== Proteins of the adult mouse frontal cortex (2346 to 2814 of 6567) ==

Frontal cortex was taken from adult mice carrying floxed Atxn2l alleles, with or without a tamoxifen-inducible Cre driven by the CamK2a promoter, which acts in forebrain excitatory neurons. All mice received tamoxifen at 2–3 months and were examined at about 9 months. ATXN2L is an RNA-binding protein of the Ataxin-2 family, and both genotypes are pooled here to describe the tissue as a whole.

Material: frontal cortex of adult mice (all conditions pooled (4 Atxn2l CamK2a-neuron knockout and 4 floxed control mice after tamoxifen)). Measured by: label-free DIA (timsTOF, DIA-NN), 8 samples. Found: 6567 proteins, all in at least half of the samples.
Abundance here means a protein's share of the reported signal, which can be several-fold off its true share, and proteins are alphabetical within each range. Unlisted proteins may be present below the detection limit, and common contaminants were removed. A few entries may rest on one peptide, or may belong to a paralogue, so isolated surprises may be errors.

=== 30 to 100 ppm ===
ABCB8; ABCD3; ABCE1; ACADS; ACADSB; ACBD3; ACOT11; ACOT13; ACSF2; ACSL3; ACTG2; ACTL6B; ADAM10; ADCY2.
ADCY3; ADCY8; ADGRB2; AFG1L; AGFG1; AGPAT5; AHI1; AIDA; AK2; AKAP10; AKAP5; AKR1E2; AKT2; AKT3.
ALG5; ALPL; AMPD3; ANKRD28; ANKRD46; ANKRD63; ANLN; ANXA3; APLP1; APRT; ARF3; ARHGAP23; ARHGEF9; ARID1A.
ARL15; ARL8A; ARMT1; ARVCF; ASAH1; ASPH; ASPHD2; ATG16L1; ATG2B; ATG7; ATP2C1; ATP9A; ATRX; ATXN2L.
BAG5; BCAS3; BCL2L13; BCR; BIRC6; BLVRB; BMPR2; BORCS5; BRCC3; BRINP1; BTBD8; BUD31; BZW1; C18orf25.
C2CD5; CA11; CACNA1C; CAPNS1; CARS1; CARTPT; CASQ2; CCDC22; CCDC85A; CDC37L1; CDH10; CDK14; CDK16; CDK18.
CELF5; CEPT1; CES1; CFAP36; CHMP1A; CHMP5; CHMP6; CLCN4; CMIP; CNOT3; CNOT4; CNTN4; COPG2; COPZ1.
CPEB3; CPSF6; CRAT; CSDC2; CSTF3; CTSZ; CUEDC2; CUL4A; CUTC; CYB5A; CYB5R1; CYP46A1; CYTH2; DAAM2.
DCAF7; DDHD1; DDX46; DGKD; DGKG; DGKH; DGKZ; DHDH; DHRS11; DIP2C; DKC1; DMD; DNAJB2; DOCK4.
DRG1; DYNC2H1; EFR3A; EFTUD2; EIF3F; EIF3M; EIF4EBP2; ELAC1; ELAC2; ELMO1; ELMO2; EMC3; EMC7; ENDOG.
ENPP4; EPB41; EPHB2; ERO1A; ESYT1; EXOC6B; FAF1; FAIM; FAM171B (Protein FAM171B isoform X2); FAM91A1; FAM98A; FBXL17; FBXO3; FERMT3.
FEZ1; FGB; FGF1; FIBP; FLII; FN1; FRG1; FSD1L; FTO; GABARAP; GABRB3; GAMT; GBE1; GFM1.
GFUS; GIPC1; GK; GK2; GLCCI1; GLT1D1; GLYR1; GMPPB; GNAI3; GOLGA3; GOPC; GORASP2; GPX1; GRIN2A.
GSK3A; GSPT1; GSPT2; GSTM1; HECTD1; HECW2; HERC4; HID1; HIKESHI; HMGA1; HMGB3; HNRNPH2; HOMER2; HOOK1.
HSBP1; IBA57; ICAM5; IDE; IDI1; IGFBP5; IK; ILK; INF2; INPP5F; IQSEC3; ISCA1; ISCA2; ISOC2.
ITGA6; ITGB8; ITSN2; KATNAL1; KATNB1; KBTBD11; KCNAB1; KCND2; KCNH7; KCNIP2; KCNJ4; KCNQ2; KIF5A; KIFBP.
LAMTOR1; LGI2; LIMCH1; LIMD2; LMAN2; LMO7; LRRC59; LRRFIP2; LYPD1; LYRM9; LYSMD2; MAGI3; MAP1S; MAP4K3.
MARCHF5; MARS1; MED28; METAP1; MIA3; MLST8; MPRIP; MRPL10; MRPL39; MRPL48; MRPS25; MTDH; MTOR; MVP.
MYLK; NAMPT; NANP; NAV1; NCK1; NCK2; NEK7; NELL2; NHERF2; NHSL2; NIT1; NKIRAS1; NKIRAS2; NLGN1.
NMT2; NOL3; NRAS; NRBP2; NRIP2; NSG2; NSUN2; NT5C2; NT5E; NUDT5; NUFIP2; NUP107; NUP205; NUP58.
NUP62; NUP93; NWD2; NYAP2; OBI1; OCRL; OS9; OSBPL6; OSBPL9; OSGEP; OSTF1; PACSIN3; PANK4; PBX1.
PCBP3; PCDH7; PCSK2; PEX14; PGAM5; PHKA1; PI4K2A; PICK1; PIKFYVE; PIN4; PIP4P1; PITPNM3; PLCB4; PLCD1.
PLCG1; PLCH2; PLCXD3; PLEKHA5; PLXNB2; PMPCB; PNCK; POLDIP3; POLR2A; POLR2E; PPIG; PPIH; PPIL1; PPIP5K1.
PPP1R12C; PPP1R21; PPP6C; PQBP1; PRDX4; PRKAG1; PRKRA; PRPF4; PRPF40A; PSMD8; PSME3; PTGR2; PTPRF; PTPRJ.
PUM1; RAB11FIP2; RAB22A; RAB27B; RAB30; RAB39B; RAB4B; RALGAPB; RASA1; RASA3; RASGRF1; RBM25; RCAN1; RCC1.
RCC2; REPS1; REPS2; RGS10; RGS17; RNF126; RNF13; RNPEP; ROBO1; ROBO2; RPL38; RPRD1A; RPRD1B; RPS6KB1.
RPTOR; RRAS2; RTN4; RUFY1; RUNDC3A; RWDD1; SART1; SCCPDH; SCN2B; SDHAF4; SEC24A; SEC62; SEH1L; SELENOF.
SERPINC1; SERPINH1; SF3A1; SF3B3; SF3B6; SFXN2; SH2D5; SH3PXD2A; SHISA4; SLC25A16; SLC25A19; SLC25A42; SLC39A10; SLC8A3.
SMAD2; SMARCD1; SMARCE1; SMG7; SMU1; SNX30; SPARC; SPART; SPIRE1; SPON1; SPRED1; SPRYD4; SQSTM1; SRGAP2.
SRPRA; SSBP1; STK32C; STK38L; STX4; STXBP3; SUPT16H; SUPT5H; SYT17; TAGLN2; TBC1D24; TBR1; TENM4; TFRC.
THYN1; TIAM1; TIMM10B; TIMP2; TJP2; TMCC1; TMED2; TMED4; TMED8; TMEM63B; TNPO2; TNPO3; TOP2B; TP53I11.
TPM4; TRAPPC10; TRAPPC12; TRAPPC5; TRAPPC6B; TRIQK; TRMT5; TSG101; TTC9; TTYH1; TXNDC5; UBAC1; UBE2J1; UBFD1.
UBL4A; UCHL5; UGGT1; UPF2; UPF3B; UPRT; USP4; UVRAG; VMP1; VPS11; VPS33B; VPS37B; WASHC4; WBP11.
WDR82; XRN2; YME1L1; YTHDF1; ZC3H15; ZNF326; ZNF638.